# ABCE1, ATP binding cassette subfamily E member 1, Macaca fascicularis

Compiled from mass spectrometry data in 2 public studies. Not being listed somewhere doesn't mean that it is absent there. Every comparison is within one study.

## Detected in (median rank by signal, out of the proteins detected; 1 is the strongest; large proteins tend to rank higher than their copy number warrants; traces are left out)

  spinal cord [#1500 of 5200 (1 study)]
  cerebral cortex [#2100 of 5300 (1 study)]
  liver [#2500 of 4300 (1 study)]